At3g04500 – RNA-binding (RRM/RBD/RNP motifs) family protein, Arabidopsis thaliana

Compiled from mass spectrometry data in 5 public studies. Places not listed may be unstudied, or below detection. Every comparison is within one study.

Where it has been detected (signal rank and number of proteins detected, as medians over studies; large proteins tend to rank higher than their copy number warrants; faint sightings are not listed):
- whole plant: no. 3100 of 10000 (1 study)
- seedling: no. 2500 of 5600 (2 studies, 1800 to 3100)
- root: no. 3200 of 7600 (3 studies, 2700 to 3800)
- shoot: no. 3700 of 6100 (2 studies, 3300 to 4100)